## Chlorocebus sabaeus OAT (Ornithine aminotransferase)

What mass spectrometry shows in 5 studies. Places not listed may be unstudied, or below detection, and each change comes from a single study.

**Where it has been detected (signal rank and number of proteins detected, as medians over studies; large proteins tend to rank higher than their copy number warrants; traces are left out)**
• Vero E6 cells  rank 570 of 5100 (2 studies, 390 to 750)
• COS-7 cells  rank 780 of 7900 (1 study)
• Vero E6 cells (Chlorocebus sabaeus with Severe acute respiratory syndrome coronavirus 2)  rank 920 of 4300 (4 studies, 550 to 1400)